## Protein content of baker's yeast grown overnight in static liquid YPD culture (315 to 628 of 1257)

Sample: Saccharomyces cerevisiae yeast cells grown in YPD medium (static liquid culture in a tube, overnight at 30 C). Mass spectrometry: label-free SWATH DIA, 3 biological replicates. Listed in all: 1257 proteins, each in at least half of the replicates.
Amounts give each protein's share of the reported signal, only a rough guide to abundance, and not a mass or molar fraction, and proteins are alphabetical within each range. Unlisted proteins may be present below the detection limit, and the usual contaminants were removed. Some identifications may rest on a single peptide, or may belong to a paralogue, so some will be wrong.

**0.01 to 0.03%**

| gene | accession |
| --- | --- |
| ADE4 | A0A8B8UXW3 |
| BMH1_1 | A0A6C1DRR0 |
| CENPK1137D_1009 | N1NZE6 |
| CENPK1137D_102 | N1P091 |
| CENPK1137D_1052 | N1P2P8 |
| CENPK1137D_1058 | N1P0I2 |
| CENPK1137D_1076 | N1P0Z0 |
| CENPK1137D_1093 | N1P0K2 |
| CENPK1137D_112 | N1P098 |
| CENPK1137D_1129 | N1NZM5 |
| CENPK1137D_1287 | N1P3A5 |
| CENPK1137D_1293 | N1P0Z6 |
| CENPK1137D_130 | N1P5I9 |
| CENPK1137D_139 | N1NXC1 |
| CENPK1137D_1462 | N1P3U1 |
| CENPK1137D_1463 | N1P1E2 |
| CENPK1137D_1518 | N1P1K8 |
| CENPK1137D_1583 | N1NW25 |
| CENPK1137D_16 | N1NYJ8 |
| CENPK1137D_1607 | N1P1L8 |
| CENPK1137D_1697 | N1P1W7 |
| CENPK1137D_1735 | N1NW10 |
| CENPK1137D_1742 | N1P234 |
| CENPK1137D_1785 | N1NW32 |
| CENPK1137D_1837 | N1P2F7 |
| CENPK1137D_1843 | N1NWJ1 |
| CENPK1137D_1876 | N1NVM5 |
| CENPK1137D_1884 | N1NXW6 |
| CENPK1137D_1906 | N1NVN1 |
| CENPK1137D_1983 | N1NWR3 |
| CENPK1137D_2026 | N1NVQ5 |
| CENPK1137D_2048 | N1NWU3 |
| CENPK1137D_2049 | N1NY83 |
| CENPK1137D_2072 | N1P300 |
| CENPK1137D_2140 | N1NWL7 |
| CENPK1137D_2167 | N1P384 |
| CENPK1137D_2269 | N1NYR9 |
| CENPK1137D_2343 | N1NXH2 |
| CENPK1137D_235 | N1P5S7 |
| CENPK1137D_2357 | N1P3V0 |
| CENPK1137D_2389 | N1NZ13 |
| CENPK1137D_2443 | N1NXN4 |
| CENPK1137D_2493 | N1NXR4 |
| CENPK1137D_2575 | N1NXG3 |
| CENPK1137D_2604 | N1NZH1 |
| CENPK1137D_2635 | N1NXL4 |
| CENPK1137D_265 | N1P5V4 |
| CENPK1137D_2668 | N1NY39 |
| CENPK1137D_2729 | N1NZT3 |
| CENPK1137D_2792 | N1P524 |
| CENPK1137D_2801 | N1NWZ8 |
| CENPK1137D_2826 | N1P2X6 |
| CENPK1137D_2838 | N1P9N3 |
| CENPK1137D_2870 | N1P5E2 |
| CENPK1137D_2919 | N1P3L6 |
| CENPK1137D_2924 | N1P3L9 |
| CENPK1137D_2960 | N1P5L7 |
| CENPK1137D_2971 | N1P3D7 |
| CENPK1137D_3092 | N1P2B6 |
| CENPK1137D_3127 | N1P2E4 |
| CENPK1137D_3149 | N1P478 |
| CENPK1137D_3185 | N1P648 |
| CENPK1137D_3196 | N1P410 |
| CENPK1137D_3220 | N1P678 |
| CENPK1137D_3263 | N1PA01 |
| CENPK1137D_333 | N1NYU8 |
| CENPK1137D_3344 | N1P4U5 |
| CENPK1137D_3362 | N1P357 |
| CENPK1137D_3364 | N1P4X6 |
| CENPK1137D_3377 | N1P371 |
| CENPK1137D_3386 | N1P4N6 |
| CENPK1137D_342 | N1P0R4 |
| CENPK1137D_343 | N1NYV7 |
| CENPK1137D_3431 | N1P4S1 |
| CENPK1137D_3453 | N1PA39 |
| CENPK1137D_3456 | N1P4U6 |
| CENPK1137D_3463 | N1PA41 |
| CENPK1137D_3491 | N1P4Y2 |
| CENPK1137D_3497 | N1P3G3 |
| CENPK1137D_353 | N1NYW3 |
| CENPK1137D_357 | N1P0S5 |
| CENPK1137D_360 | N1P645 |
| CENPK1137D_3608 | N1PA70 |
| CENPK1137D_3609 | N1P5I7 |
| CENPK1137D_3624 | N1P5K4 |
| CENPK1137D_3627 | N1P3T2 |
| CENPK1137D_363 | N1NYX0 |
| CENPK1137D_3644 | N1P5M6 |
| CENPK1137D_3653 | N1PA79 |
| CENPK1137D_3661 | N1P5F6 |
| CENPK1137D_3679 | N1P5S1 |
| CENPK1137D_3742 | N1P450 |
| CENPK1137D_3760 | N1P7R0 |
| CENPK1137D_3775 | N1P7S3 |
| CENPK1137D_378 | N1NYY3 |
| CENPK1137D_3834 | N1P6B2 |
| CENPK1137D_3921 | N1P6A9 |
| CENPK1137D_4038 | N1PAF6 |
| CENPK1137D_4075 | N1P8H5 |
| CENPK1137D_408 | N1NZ11 |
| CENPK1137D_4082 | N1P535 |
| CENPK1137D_4131 | N1P6V2 |
| CENPK1137D_4193 | N1PAI7 |
| CENPK1137D_4198 | N1PAI8 |
| CENPK1137D_4255 | N1P8W6 |
| CENPK1137D_4314 | N1P7M6 |
| CENPK1137D_4393 | N1PAM7 |
| CENPK1137D_44 | N1NX58 |
| CENPK1137D_442 | N1P0Z8 |
| CENPK1137D_4432 | N1P637 |
| CENPK1137D_4436 | N1P7Q6 |
| CENPK1137D_4448 | N1PAN8 |
| CENPK1137D_4460 | N1P984 |
| CENPK1137D_4464 | N1P7Z5 |
| CENPK1137D_447 | N1P103 |
| CENPK1137D_4528 | N1PAQ4 |
| CENPK1137D_4636 | N1P843 |
| CENPK1137D_4668 | N1PAT2 |
| CENPK1137D_4741 | N1P8D7 |
| CENPK1137D_4790 | N1P9L6 |
| CENPK1137D_4804 | N1P8S5 |
| CENPK1137D_4884 | N1P8Z5 |
| CENPK1137D_4902 | N1P7E7 |
| CENPK1137D_4958 | N1PAZ0 |
| CENPK1137D_4966 | N1P8W8 |
| CENPK1137D_4984 | N1P937 |
| CENPK1137D_5008 | N1P1M0 |
| CENPK1137D_5019 | N1P0L9 |
| CENPK1137D_5028 | N1P1N6 |
| CENPK1137D_5037 | N1P463 |
| CENPK1137D_5133 | N1P1W8 |
| CENPK1137D_5177 | N1P4G8 |
| CENPK1137D_5182 | N1P4H3 |
| CENPK1137D_5253 | N1P284 |
| CENPK1137D_5275 | N1P9F6 |
| CENPK1137D_5329 | N1P1A6 |
| CENPK1137D_5354 | N1P1C6 |
| CENPK1137D_536 | N1NZQ8 |
| CENPK1137D_5411 | N1P375 |
| CENPK1137D_5435 | N1P9M1 |
| CENPK1137D_5439 | N1P1L0 |
| CENPK1137D_558 | N1NZD3 |
| CENPK1137D_619 | N1NYG1 |
| CENPK1137D_674 | N1NYJ3 |
| CENPK1137D_677 | N1P1J9 |
| CENPK1137D_70 | N1P5D6 |
| CENPK1137D_742 | N1P1R1 |
| CENPK1137D_818 | N1NZY4 |
| CENPK1137D_819 | N1NYW5 |
| CENPK1137D_836 | N1P0B8 |
| CENPK1137D_854 | N1NYZ6 |
| CENPK1137D_936 | N1P0K4 |
| CENPK1137D_998 | N1P0D5 |
| EC1118_1D0_4577g | C8Z5A5 |
| EC1118_1G1_1244g | C8Z895 |
| EC1118_1L7_1442g | C8ZDQ1 |
| FBA1 | A6ZZQ6 |
| FKS1_1 | A0A6C1DWM3 |
| FRD1_1 | A0A6C1DQ73 |
| GET3 | N1P5N0 |
| GFA1 | V5RD14 |
| GPD2 | A0A8B8UZA5 |
| HXT3 | A0A0H5C4L2 |
| ILV6 | C7GQK9 |
| IMA1A | A0A815YVG9 |
| IMD | N1P1X9 |
| K7_BDH1 | G2W8H3 |
| K7_GDI1 | G2WCZ0 |
| K7_LYS1 | G2WFW2 |
| K7_MAK21 | G2WAG4 |
| K7_PDC6b | G2WEH1 |
| K7_PUF6 | G2WBM4 |
| K7_PWP1 | G2WJ28 |
| K7_RPA135 | G2WPJ0 |
| K7_RPS30B | G2WN55 |
| K7_SPT16 | G2WDQ1 |
| K7_SRP68 | G2WNU3 |
| K7_TRP2 | G2WCY1 |
| K7_YFR006W | G2WDE5 |
| K7_YGR054W | G2WEE1 |
| KRE2 | C7GKS2 |
| LSB3_2 | A0A6C1E664 |
| LYS12 | A0A8B8UT52 |
| NOP7 | N1P3N2 |
| SAC6 | A0A8B8UNN0 |
| SUC2 | I6VAV9 |
| SUC7 | X4R9X6 |
| THR1 | C7GTV5 |
| TIF35 | N1P5L0 |
| VIN7_0303 | H0GCL2 |
| VIN7_0366 | H0GCR9 |
| VIN7_0427 | H0GCX7 |
| VIN7_0947 | H0GE79 |
| VIN7_1269 | H0GEX4 |
| VIN7_1678 | H0GFT7 |
| VIN7_2082 | H0GH97 |
| VIN7_2414 | H0GHY8 |
| VIN7_2817 | H0GJH5 |
| VIN7_3135 | H0GJV9 |
| VIN7_3249 | H0GK67 |
| VIN7_3503 | H0GKU3 |
| VIN7_5971 | H0GS58 |
| YGR060W | J6EJD9 |
| YPK1 | A0A8B8UUR6 |

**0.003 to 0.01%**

| gene | protein id |
| --- | --- |
| ADH1 | S5RZC2 |
| CENPK1137D_1128 | N1P0M8 |
| CENPK1137D_1180 | N1P8D1 |
| CENPK1137D_1333 | N1P127 |
| CENPK1137D_1398 | N1P179 |
| CENPK1137D_1514 | N1P0K1 |
| CENPK1137D_1558 | N1NW16 |
| CENPK1137D_1621 | N1NVH4 |
| CENPK1137D_1664 | N1NXB6 |
| CENPK1137D_1796 | N1NVK9 |
| CENPK1137D_1806 | N1NVL1 |
| CENPK1137D_182 | N1P0E2 |
| CENPK1137D_1915 | N1NW93 |
| CENPK1137D_1972 | N1P2R6 |
| CENPK1137D_1979 | N1NY34 |
| CENPK1137D_2029 | N1NY70 |
| CENPK1137D_2041 | N1NVQ8 |
| CENPK1137D_2080 | N1NWH7 |
| CENPK1137D_2107 | N1P326 |
| CENPK1137D_2113 | N1NWX9 |
| CENPK1137D_2146 | N1NVS9 |
| CENPK1137D_2183 | N1NX24 |
| CENPK1137D_2203 | N1NX38 |
| CENPK1137D_2222 | N1P3F0 |
| CENPK1137D_2317 | N1P3R3 |
| CENPK1137D_2541 | N1NWI0 |
| CENPK1137D_2559 | N1NZD1 |
| CENPK1137D_2568 | N1NXW5 |
| CENPK1137D_2569 | N1NZE0 |
| CENPK1137D_2642 | N1P4J9 |
| CENPK1137D_2753 | N1NYB3 |
| CENPK1137D_2795 | N1NY10 |
| CENPK1137D_2809 | N1P008 |
| CENPK1137D_282 | N1P0L2 |
| CENPK1137D_289 | N1NXN7 |
| CENPK1137D_2963 | N1P9T2 |
| CENPK1137D_3006 | N1P3G4 |
| CENPK1137D_3016 | N1P3H4 |
| CENPK1137D_3056 | N1P3L7 |
| CENPK1137D_3091 | N1P3Q7 |
| CENPK1137D_3139 | N1P469 |
| CENPK1137D_3177 | N1P2J7 |
| CENPK1137D_3252 | N1P2S5 |
| CENPK1137D_3355 | N1P6P1 |
| CENPK1137D_352 | N1P0S2 |
| CENPK1137D_3533 | N1PA55 |
| CENPK1137D_3583 | N1PA65 |
| CENPK1137D_3646 | N1P5D9 |
| CENPK1137D_366 | N1NZ92 |
| CENPK1137D_3675 | N1P7I2 |
| CENPK1137D_37 | N1P052 |
| CENPK1137D_3749 | N1P602 |
| CENPK1137D_3764 | N1P618 |
| CENPK1137D_3788 | N1PAA6 |
| CENPK1137D_3924 | N1P6K5 |
| CENPK1137D_4035 | N1P8E5 |
| CENPK1137D_4121 | N1P6U3 |
| CENPK1137D_4259 | N1P7H2 |
| CENPK1137D_4274 | N1P7I7 |
| CENPK1137D_4280 | N1P8Y7 |
| CENPK1137D_4319 | N1P7N3 |
| CENPK1137D_4525 | N1P9A7 |
| CENPK1137D_4579 | N1P890 |
| CENPK1137D_4623 | N1PAS3 |
| CENPK1137D_4651 | N1P857 |
| CENPK1137D_473 | N1NZ71 |
| CENPK1137D_4778 | N1PAV4 |
| CENPK1137D_4805 | N1P9M2 |
| CENPK1137D_4843 | N1PAW7 |
| CENPK1137D_4923 | N1PAY3 |
| CENPK1137D_4981 | N1P8X5 |
| CENPK1137D_5 | N1P593 |
| CENPK1137D_5150 | N1P9B0 |
| CENPK1137D_5254 | N1P146 |
| CENPK1137D_5322 | N1P4U9 |
| CENPK1137D_5349 | N1P1C3 |
| CENPK1137D_5355 | N1P9I8 |
| CENPK1137D_5422 | N1P553 |
| CENPK1137D_5446 | N1P3B6 |
| CENPK1137D_559 | N1NYC1 |
| CENPK1137D_645 | N1P6Z9 |
| CENPK1137D_740 | N1P796 |
| EC1118_1G1_1057g | C8Z878 |
| EC1118_1O4_2971g | C8ZI52 |
| EC1118_1O4_4049g | C8ZGU3 |
| ERB1 | N1P5E6 |
| FAS1_1 | A0A6C1DUV0 |
| HIS3 | W8PUI5 |
| K7_BAT2 | G2WHF0 |
| K7_DIP2 | G2WIW8 |
| K7_LYS2 | G2W9C1 |
| K7_MNN9 | G2WPC8 |
| K7_NOP4 | G2WPD4 |
| K7_RPL30 | G2WE64 |
| KO01_01441 | A0A0L8VSJ6 |
| MKT1 | Q45TY7 |
| NAT10 | N1P4B1 |
| PGM2 | A0A8B8UXF7 |
| PHB1 | A0A8B8URR2 |
| TCB1 | C7GT30 |
| TMA20_2 | A0A6C1E6N6 |
| UBP6 | A0A8B8UQQ1 |
| URA6 | N1P0Q1 |
| VIN7_0486 | H0GD19 |
| VIN7_0941 | H0GE74 |
| VIN7_1237 | H0GFB6 |
| VIN7_2044 | H0GH04 |
| VIN7_4121 | H0GMI3 |
| VIN7_5163 | H0GQ68 |
| YKR014C | J5S9E6 |